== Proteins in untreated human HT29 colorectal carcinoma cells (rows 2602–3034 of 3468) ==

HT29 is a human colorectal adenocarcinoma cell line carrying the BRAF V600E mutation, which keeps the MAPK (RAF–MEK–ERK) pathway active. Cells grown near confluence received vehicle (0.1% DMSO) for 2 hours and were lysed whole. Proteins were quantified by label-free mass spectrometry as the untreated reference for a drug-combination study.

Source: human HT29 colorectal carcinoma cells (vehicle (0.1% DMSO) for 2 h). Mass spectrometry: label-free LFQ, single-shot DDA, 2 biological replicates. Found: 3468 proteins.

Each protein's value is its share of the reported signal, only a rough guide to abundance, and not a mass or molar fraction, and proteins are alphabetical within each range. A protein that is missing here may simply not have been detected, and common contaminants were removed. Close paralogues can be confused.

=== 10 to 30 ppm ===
AAR2 (Protein AAR2 homolog); AARS2 (Alanine--tRNA ligase, mitochondrial); ABI2 (Abl interactor 2); ABT1 (Activator of basal transcription 1); ACADM (Medium-chain specific acyl-CoA dehydrogenase, mitochondrial); ACP6 (Lysophosphatidic acid phosphatase type 6); ACSM3 (Acyl-coenzyme A synthetase ACSM3, mitochondrial); ACTR1B (Beta-centractin).
AFDN (Afadin); AKR7A3 (Aldo-keto reductase family 7 member A3); ALCAM (CD166 antigen); APPL1 (DCC-interacting protein 13-alpha); ARAP1 (Arf-GAP with Rho-GAP domain, ANK repeat and PH domain-containing protein 1); ARPP19 (cAMP-regulated phosphoprotein 19); ATAD1 (Outer mitochondrial transmembrane helix translocase); ATG4B (Cysteine protease ATG4B).
ATP2C1 (Calcium-transporting ATPase type 2C member 1); ATP6V0A1 (V-type proton ATPase 116 kDa subunit a 1); BCKDHB (2-oxoisovalerate dehydrogenase subunit beta, mitochondrial); BIRC6 (Dual E2 ubiquitin-conjugating enzyme/E3 ubiquitin-protein ligase BIRC6); BPNT2 (Golgi-resident adenosine 3',5'-bisphosphate 3'-phosphatase); BUD13 (BUD13 homolog); CASC3 (Protein CASC3); CASP7 (Caspase-7).
CAV1/CAV3 (Caveolin-1); CCNK (Cyclin-K); CD2BP2 (CD2 antigen cytoplasmic tail-binding protein 2); CDC42EP4 (Cdc42 effector protein 4); CDK6 (Cyclin-dependent kinase 6); CDKN2AIP (CDKN2A-interacting protein); CERS2 (Ceramide synthase 2); CHCHD4 (Mitochondrial intermembrane space import and assembly protein 40).
CLIP1 (CAP-Gly domain-containing linker protein 1); CMAS (N-acylneuraminate cytidylyltransferase); CNN3 (Calponin-3); CNOT10 (CCR4-NOT transcription complex subunit 10); CNOT7 (CCR4-NOT transcription complex subunit 7); COMMD3 (COMM domain-containing protein 3); CUL5 (Cullin-5); CWC27 (Spliceosome-associated protein CWC27 homolog).
CYBA (Cytochrome b-245 light chain); CYP51A1 (Lanosterol 14-alpha demethylase); DBR1 (Lariat debranching enzyme); DDX41 (Probable ATP-dependent RNA helicase DDX41); DDX51 (ATP-dependent RNA helicase DDX51); DIP2B (Disco-interacting protein 2 homolog B); DLG3 (Disks large homolog 3); DNAJC17 (DnaJ homolog subfamily C member 17).
DNAJC3 (DnaJ homolog subfamily C member 3); DSC2 (Desmocollin-2); DYNLT3 (Dynein light chain Tctex-type 3); EHBP1L1 (EH domain-binding protein 1-like protein 1); EHMT1 (Histone-lysine N-methyltransferase EHMT1); EPS15 (Epidermal growth factor receptor substrate 15); EPS15L1 (Epidermal growth factor receptor substrate 15-like 1); ERBIN (Erbin).
ERMP1 (Endoplasmic reticulum metallopeptidase 1); EXOC1 (Exocyst complex component 1); FAT1 (Protocadherin Fat 1); FBXO22 (F-box only protein 22); FCHO2 (F-BAR domain only protein 2); FKBP11 (Peptidyl-prolyl cis-trans isomerase FKBP11); FKBP15 (FK506-binding protein 15); FOXRED1 (FAD-dependent oxidoreductase domain-containing protein 1).
FRG1 (Protein FRG1); FRMD8 (FERM domain-containing protein 8); FTH1 (Ferritin heavy chain); FTO (Alpha-ketoglutarate-dependent dioxygenase FTO); FXN (Frataxin, mitochondrial); GALK2 (N-acetylgalactosamine kinase); GGH (Gamma-glutamyl hydrolase); GLB1 (Beta-galactosidase).
GLYR1 (Cytokine-like nuclear factor N-PAC); GNA11 (Guanine nucleotide-binding protein subunit alpha-11); GNAI1 (Guanine nucleotide-binding protein G(i) subunit alpha-1); GON7 (EKC/KEOPS complex subunit GON7); GOPC (Golgi-associated PDZ and coiled-coil motif-containing protein); GRHL2 (Grainyhead-like protein 2 homolog); GRK2 (Beta-adrenergic receptor kinase 1); GTF2E1 (General transcription factor IIE subunit 1).
GTF3C2 (General transcription factor 3C polypeptide 2); GTPBP10 (GTP-binding protein 10); H1-0 (Histone H1.0); HACD3 (Very-long-chain (3R)-3-hydroxyacyl-CoA dehydratase 3); HACL1 (2-hydroxyacyl-CoA lyase 1); HAGH (Hydroxyacylglutathione hydrolase, mitochondrial); HDHD5 (Haloacid dehalogenase-like hydrolase domain-containing 5); HEATR3 (HEAT repeat-containing protein 3).
HERC2 (E3 ubiquitin-protein ligase HERC2); HGFAC (Hepatocyte growth factor activator serine protease); HSBP1 (Heat shock factor-binding protein 1); HSD17B8 ((3R)-3-hydroxyacyl-CoA dehydrogenase); IBA57 (Iron-sulfur cluster assembly factor IBA57, mitochondrial); IGF2R (Cation-independent mannose-6-phosphate receptor); IKBKG (NF-kappa-B essential modulator); IMP4 (U3 small nucleolar ribonucleoprotein protein IMP4).
INTS3 (Integrator complex subunit 3); KCTD5 (BTB/POZ domain-containing protein KCTD5); KEAP1 (Kelch-like ECH-associated protein 1); KIF13B (Kinesin-like protein KIF13B); KIF21A (Kinesin-like protein KIF21A); KIFBP (KIF-binding protein); KLF5 (Krueppel-like factor 5); KNOP1 (Lysine-rich nucleolar protein 1).
KRI1 (Protein KRI1 homolog); LAMB1 (Laminin subunit beta-1); LLPH (Protein LLP homolog); LPCAT2 (Lysophosphatidylcholine acyltransferase 2); LRWD1 (Leucine-rich repeat and WD repeat-containing protein 1); MAP2K4 (Dual specificity mitogen-activated protein kinase kinase 4); MAPK14 (Mitogen-activated protein kinase 14); MBP (Myelin basic protein).
MCFD2 (Multiple coagulation factor deficiency protein 2); MED15 (Mediator of RNA polymerase II transcription subunit 15); MGLL (Monoglyceride lipase); MGST3 (Glutathione S-transferase 3, mitochondrial); MRPL10 (Large ribosomal subunit protein uL10m); MRPL22 (Large ribosomal subunit protein uL22m); MRPL40 (Large ribosomal subunit protein mL40); MRPL49 (Large ribosomal subunit protein mL49).
MRPL50 (Large ribosomal subunit protein mL50); MRPL55 (Large ribosomal subunit protein mL55); MRPL9 (Large ribosomal subunit protein bL9m); MRPS11 (Small ribosomal subunit protein uS11m); MRPS12 (Small ribosomal subunit protein uS12m); MRPS15 (Small ribosomal subunit protein uS15m); MRPS18A (Large ribosomal subunit protein mL66); MRPS28 (Small ribosomal subunit protein bS1m).
MRPS6 (Small ribosomal subunit protein bS6m); MTHFS (5-formyltetrahydrofolate cyclo-ligase); MTOR (Serine/threonine-protein kinase mTOR); NCBP2 (Nuclear cap-binding protein subunit 2); NDUFB1 (NADH dehydrogenase [ubiquinone] 1 beta subcomplex subunit 1); NECAP2 (Adaptin ear-binding coat-associated protein 2); NECTIN2 (Nectin-2); NELFCD (Negative elongation factor C/D).
NHSL3 (NHS-like protein 3); NIF3L1 (NIF3-like protein 1); NOC3L (Nucleolar complex protein 3 homolog); NOL7 (U3 small nucleolar RNA-associated protein NOL7); NRBP1 (Nuclear receptor-binding protein); NSD2 (Histone-lysine N-methyltransferase NSD2); NUCB2 (Nucleobindin-2); OARD1 (ADP-ribose glycohydrolase OARD1).
OCIAD1 (OCIA domain-containing protein 1); OSBPL8 (Oxysterol-binding protein-related protein 8); OSBPL9 (Oxysterol-binding protein-related protein 9); OTUD6B (Deubiquitinase OTUD6B); P4HA1 (Prolyl 4-hydroxylase subunit alpha-1); PALS2 (Protein PALS2); PAPSS1 (Bifunctional 3'-phosphoadenosine 5'-phosphosulfate synthase 1); PC (Pyruvate carboxylase, mitochondrial).
PFKFB2 (6-phosphofructo-2-kinase/fructose-2,6-bisphosphatase 2); PHAX (Phosphorylated adapter RNA export protein); PHC2 (Polyhomeotic-like protein 2); PHF14 (PHD finger protein 14); PIK3C2A (Phosphatidylinositol 4-phosphate 3-kinase C2 domain-containing subunit alpha); PIK3R4 (Phosphoinositide 3-kinase regulatory subunit 4); PKP4 (Plakophilin-4); PLPBP (Pyridoxal phosphate homeostasis protein).
POLD3 (DNA polymerase delta subunit 3); POLR1B (DNA-directed RNA polymerase I subunit RPA2); POLR1H (DNA-directed RNA polymerase I subunit RPA12); POLRMT (DNA-directed RNA polymerase, mitochondrial); PPCS (Phosphopantothenate--cysteine ligase); PPP1R11 (E3 ubiquitin-protein ligase PPP1R11); PPP4R3A (Serine/threonine-protein phosphatase 4 regulatory subunit 3A); PPP6R1 (Serine/threonine-protein phosphatase 6 regulatory subunit 1).
PPWD1 (Peptidylprolyl isomerase domain and WD repeat-containing protein 1); PRC1 (Protein regulator of cytokinesis 1); PSME4 (Proteasome activator complex subunit 4); PTDSS1 (Phosphatidylserine synthase 1); PTGR2 (Prostaglandin reductase 2); PTRHD1 (Putative peptidyl-tRNA hydrolase PTRHD1); PUM2 (Pumilio homolog 2); PURA (Transcriptional activator protein Pur-alpha).
QTRT2 (Queuine tRNA-ribosyltransferase accessory subunit 2); RABGAP1 (Rab GTPase-activating protein 1); RAI1 (Retinoic acid-induced protein 1); RBBP5 (Retinoblastoma-binding protein 5); RBBP9 (Serine hydrolase RBBP9); RBM34 (RNA-binding protein 34); RCC1L (RCC1-like G exchanging factor-like protein); RCOR1 (REST corepressor 1).
RDH13 (Retinol dehydrogenase 13); RELCH (RAB11-binding protein RELCH); RLIG1 (RNA ligase 1); RNASEH2C (Ribonuclease H2 subunit C); RNF113A (E3 ubiquitin-protein ligase RNF113A); RP2 (Protein XRP2); RPAP3 (RNA polymerase II-associated protein 3); RPRD2 (Regulation of nuclear pre-mRNA domain-containing protein 2).
RRP7A (Ribosomal RNA-processing protein 7 homolog A); SACM1L (Phosphatidylinositol-3-phosphatase SAC1); SCYL2 (SCY1-like protein 2); SFXN3 (Sideroflexin-3); SGK2 (Serine/threonine-protein kinase Sgk2); SLC29A1 (Equilibrative nucleoside transporter 1); SLC35B2 (Adenosine 3'-phospho 5'-phosphosulfate transporter 1); SMYD5 (Protein-lysine N-trimethyltransferase SMYD5).
SNX6 (Sorting nexin-6); SP100 (Nuclear autoantigen Sp-100); SPG21 (Maspardin); SQLE (Squalene monooxygenase); SREK1 (Splicing regulatory glutamine/lysine-rich protein 1); SRP19 (Signal recognition particle 19 kDa protein); SSH3 (Protein phosphatase Slingshot homolog 3); SUPV3L1 (ATP-dependent RNA helicase SUPV3L1, mitochondrial).
SURF4 (Surfeit locus protein 4); SURF6 (Surfeit locus protein 6); TBC1D10B (TBC1 domain family member 10B); TBCE (Tubulin-specific chaperone E); TEX10 (Testis-expressed protein 10); TIA1 (Cytotoxic granule associated RNA binding protein TIA1); TIMM10 (Mitochondrial import inner membrane translocase subunit Tim10); TMA16 (Translation machinery-associated protein 16).
TMEM223 (Transmembrane protein 223); TMEM70 (Transmembrane protein 70, mitochondrial); TMEM87A (Transmembrane protein 87A); TMEM97 (Sigma intracellular receptor 2); TOLLIP (Toll-interacting protein); TOR1AIP2 (Torsin-1A-interacting protein 2); TPMT (Thiopurine S-methyltransferase); TRAF2 (TNF receptor-associated factor 2).
TRAPPC4 (Trafficking protein particle complex subunit 4); TRIM47 (E3 ubiquitin-protein ligase TRIM47); TRIP10 (Cdc42-interacting protein 4); TRIP4 (Activating signal cointegrator 1); TSEN15 (tRNA-splicing endonuclease subunit Sen15); TSPAN15 (Tetraspanin-15); UBE4A (Ubiquitin conjugation factor E4 A); UBL4A (Ubiquitin-like protein 4A).
UBLCP1 (Ubiquitin-like domain-containing CTD phosphatase 1); UBXN7 (UBX domain-containing protein 7); UNC119B (Protein unc-119 homolog B); URB1 (Nucleolar pre-ribosomal-associated protein 1); USP15 (Ubiquitin carboxyl-terminal hydrolase 15); VCPIP1 (Deubiquitinating protein VCPIP1); WDR33 (pre-mRNA 3' end processing protein WDR33); WDR46 (WD repeat-containing protein 46).
WDR48 (WD repeat-containing protein 48); YIPF3 (Protein YIPF3); YJU2 (Splicing factor YJU2); ZCRB1 (Zinc finger CCHC-type and RNA-binding motif-containing protein 1); ZFP91 (E3 ubiquitin-protein ligase ZFP91); ZMYM2 (Zinc finger MYM-type protein 2); ZNF428 (Zinc finger protein 428); ZNF593 (Zinc finger protein 593).
ZNF609 (Zinc finger protein 609).

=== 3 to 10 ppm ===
ACTR10 (Actin-related protein 10); ADPGK (ADP-dependent glucokinase); AFG2A (ATPase family gene 2 protein homolog A); AFTPH (Aftiphilin); AHR (Aryl hydrocarbon receptor); AKAP13 (A-kinase anchor protein 13); ALG5 (Dolichyl-phosphate beta-glucosyltransferase); ALKBH5 (RNA demethylase ALKBH5); ANKHD1 (Ankyrin repeat and KH domain-containing protein 1); ANKS1A (Ankyrin repeat and SAM domain-containing protein 1A); AP1M1 (AP-1 complex subunit mu-1); ARHGAP12 (Rho GTPase-activating protein 12); ARHGEF12 (Rho guanine nucleotide exchange factor 12).
ARHGEF5 (Rho guanine nucleotide exchange factor 5); ARMT1 (Damage-control phosphatase ARMT1); ARVCF (Splicing regulator ARVCF); ASAP2 (Arf-GAP with SH3 domain, ANK repeat and PH domain-containing protein 2); ASF1A (Histone chaperone ASF1A); ATL2 (Atlastin-2); BMI1/PCGF2 (Polycomb complex protein BMI-1); BRCC3 (Lys-63-specific deubiquitinase BRCC36); BROX (BRO1 domain-containing protein BROX); C17orf75 (Protein Njmu-R1); CA12 (Carbonic anhydrase 12); CARMIL1 (F-actin-uncapping protein LRRC16A); CASP6 (Caspase-6).
CDC42BPB (Serine/threonine-protein kinase MRCK beta); CDC45 (Cell division control protein 45 homolog); CDK9 (Cyclin-dependent kinase 9); CEACAM1 (Cell adhesion molecule CEACAM1); CLDN3 (Claudin-3); CORO1A (Coronin-1A); COX20 (Cytochrome c oxidase assembly protein COX20, mitochondrial); CRNKL1 (Crooked neck-like protein 1); CST3 (Cystatin-C); CTCF (Transcriptional repressor CTCF); CTDP1 (RNA polymerase II subunit A C-terminal domain phosphatase); CWC22 (Pre-mRNA-splicing factor CWC22 homolog); CYSTM1 (Cysteine-rich and transmembrane domain-containing protein 1).
DARS2 (Aspartate--tRNA ligase, mitochondrial); DBT (Lipoamide acyltransferase component of branched-chain alpha-keto acid dehydrogenase complex, mitochondrial); DHX33 (ATP-dependent RNA helicase DHX33); DHX8 (ATP-dependent RNA helicase DHX8); DLG1 (Disks large homolog 1); DLGAP4 (Disks large-associated protein 4); DMAC2L (ATP synthase subunit s, mitochondrial); DNAJC13 (DnaJ homolog subfamily C member 13); DNAJC19 (Mitochondrial import inner membrane translocase subunit TIM14); DPM3 (Dolichol-phosphate mannosyltransferase subunit 3); EIF1AD (Probable RNA-binding protein EIF1AD); EMC7 (Endoplasmic reticulum membrane protein complex subunit 7); EPN1 (Epsin-1).
ERGIC3 (Endoplasmic reticulum-Golgi intermediate compartment protein 3); ESYT2 (Extended synaptotagmin-2); FAM83B (Protein FAM83B); FAR1 (Fatty acyl-CoA reductase 1); FHOD1 (FH1/FH2 domain-containing protein 1); GALNT2 (Polypeptide N-acetylgalactosaminyltransferase 2); GALNT7 (N-acetylgalactosaminyltransferase 7); GDA (Guanine deaminase); GNL3L (Guanine nucleotide-binding protein-like 3-like protein); GPATCH8 (G patch domain-containing protein 8); GPX4 (Phospholipid hydroperoxide glutathione peroxidase GPX4); GTF2B (Transcription initiation factor IIB); GTPBP6 (Putative GTP-binding protein 6).
H1-4 (Histone H1.4); IFT25 (Intraflagellar transport protein 25 homolog); IRF2BP1 (Interferon regulatory factor 2-binding protein 1); IRS1 (Insulin receptor substrate 1); ISOC2 (Isochorismatase domain-containing protein 2); KNTC1 (Kinetochore-associated protein 1); KRR1 (KRR1 small subunit processome component homolog); LAMTOR2 (Ragulator complex protein LAMTOR2); LENG8 (Leukocyte receptor cluster member 8); LGMN (Legumain); LYRM7 (Complex III assembly factor LYRM7); LZIC (Protein LZIC); MAN2A1 (Alpha-mannosidase 2).
MARS2 (Methionine--tRNA ligase, mitochondrial); MAZ (Myc-associated zinc finger protein); MED20 (Mediator of RNA polymerase II transcription subunit 20); MED29 (Mediator of RNA polymerase II transcription subunit 29); MET (Hepatocyte growth factor receptor); MIA3 (Transport and Golgi organization protein 1 homolog); MLST8 (Target of rapamycin complex subunit LST8); MORF4L1 (Mortality factor 4-like protein 1); MRPL23 (Large ribosomal subunit protein uL23m); MRPS26 (Small ribosomal subunit protein mS26); MRTFB (Myocardin-related transcription factor B); MSTO1 (Protein misato homolog 1); MYO19 (Unconventional myosin-XIX).
NDUFA13 (NADH dehydrogenase [ubiquinone] 1 alpha subcomplex subunit 13); NDUFAF3 (NADH dehydrogenase [ubiquinone] 1 alpha subcomplex assembly factor 3); NDUFB8 (NADH dehydrogenase [ubiquinone] 1 beta subcomplex subunit 8, mitochondrial); NDUFS4 (NADH dehydrogenase [ubiquinone] iron-sulfur protein 4, mitochondrial); NDUFS8 (NADH dehydrogenase [ubiquinone] iron-sulfur protein 8, mitochondrial); NELFB (Negative elongation factor B); NFU1 (NFU1 iron-sulfur cluster scaffold homolog, mitochondrial); NIPBL (Nipped-B-like protein); NMRAL1 (NmrA-like family domain-containing protein 1); NUCKS1 (Nuclear ubiquitous casein and cyclin-dependent kinase substrate 1); NUDT1 (Oxidized purine nucleoside triphosphate hydrolase); NUDT2 (Bis(5'-nucleosyl)-tetraphosphatase [asymmetrical]); NUDT3 (Diphosphoinositol polyphosphate phosphohydrolase 1).
NUMB (Protein numb homolog); NUP58 (Nucleoporin p58/p45); OAS3 (2'-5'-oligoadenylate synthase 3); ORC2 (Origin recognition complex subunit 2); ORC4 (Origin recognition complex subunit 4); OSGEP (tRNA N6-adenosine threonylcarbamoyltransferase); OXR1 (Oxidation resistance protein 1); PAIP2 (Polyadenylate-binding protein-interacting protein 2); PARD3 (Partitioning defective 3 homolog); PARD6B (Partitioning defective 6 homolog beta); PCIF1 (mRNA (2'-O-methyladenosine-N(6)-)-methyltransferase); PHRF1 (PHD and RING finger domain-containing protein 1); PISD (Phosphatidylserine decarboxylase proenzyme, mitochondrial).
PLAUR (Urokinase plasminogen activator surface receptor); PLCG1 (1-phosphatidylinositol 4,5-bisphosphate phosphodiesterase gamma-1); PLD3 (5'-3' exonuclease PLD3); PLOD3 (Multifunctional procollagen lysine hydroxylase and glycosyltransferase LH3); PML (Protein PML); PREB (Guanine nucleotide-exchange factor SEC12); PRKCD (Protein kinase C delta type); PRKD2 (Serine/threonine-protein kinase D2); PSMG3 (Proteasome assembly chaperone 3); QRICH1 (Transcriptional regulator QRICH1); RAB3D (Ras-related protein Rab-3D); RAB5A (Ras-related protein Rab-5A); RABGGTB (Geranylgeranyl transferase type-2 subunit beta).
RANBP10 (Ran-binding protein 10); RBM19 (Probable RNA-binding protein 19); RBM27 (RNA-binding protein 27); RING1 (E3 ubiquitin-protein ligase RING1); RNGTT (mRNA-capping enzyme); RPAP1 (RNA polymerase II-associated protein 1); RPP25 (Ribonuclease P protein subunit p25); RPS6KA4 (Ribosomal protein S6 kinase alpha-4); RRN3 (RNA polymerase I-specific transcription initiation factor RRN3); RTN4IP1 (NAD(P)H oxidoreductase RTN4IP1, mitochondrial); SCAF1 (Splicing factor, arginine/serine-rich 19); SCAF11 (Protein SCAF11); SCD (Stearoyl-CoA desaturase).
SCRN1 (Secernin-1); SCRN2 (Secernin-2); SDHAF2 (Succinate dehydrogenase assembly factor 2, mitochondrial); SMN1 (Survival motor neuron protein); SNX8 (Sorting nexin-8); SOWAHC (Ankyrin repeat domain-containing protein SOWAHC); SP1 (Transcription factor Sp1); SPATS2 (Spermatogenesis-associated serine-rich protein 2); SPRYD4 (SPRY domain-containing protein 4); SRFBP1 (Serum response factor-binding protein 1); SRPK2 (SRSF protein kinase 2); SRSF4 (Serine/arginine-rich splicing factor 4); STAM2 (Signal transducing adapter molecule 2).
TAF2 (Transcription initiation factor TFIID subunit 2); TAF4 (Transcription initiation factor TFIID subunit 4); TEAD1 (Transcriptional enhancer factor TEF-1); TERF2 (Telomeric repeat-binding factor 2); TERF2IP (Telomeric repeat-binding factor 2-interacting protein 1); THBS1 (Thrombospondin-1); THEM6 (Protein THEM6); TJP3 (Tight junction protein ZO-3); TNPO2 (Transportin-2); TOB1 (Protein Tob1); TOR1AIP1 (Torsin-1A-interacting protein 1); TRIAP1 (TP53-regulated inhibitor of apoptosis 1); TRIM24 (Transcription intermediary factor 1-alpha).
TRIM32 (E3 ubiquitin-protein ligase TRIM32); TRMT1 (tRNA (guanine(26)-N(2))-dimethyltransferase); TUBGCP2 (Gamma-tubulin complex component 2); UPF2 (Regulator of nonsense transcripts 2); USP36 (Ubiquitin carboxyl-terminal hydrolase 36); UTP20 (Small subunit processome component 20 homolog); WASH3P/WASH2P/WASHC1 (Putative WAS protein family homolog 3); WDR11 (WD repeat-containing protein 11); WDR70 (WD repeat-containing protein 70); WIPF2 (WAS/WASL-interacting protein family member 2); WTAP (Pre-mRNA-splicing regulator WTAP); XPO6 (Exportin-6); ZC3H7A (Zinc finger CCCH domain-containing protein 7A).
ZMYM3 (Zinc finger MYM-type protein 3); ZNF706 (Zinc finger protein 706).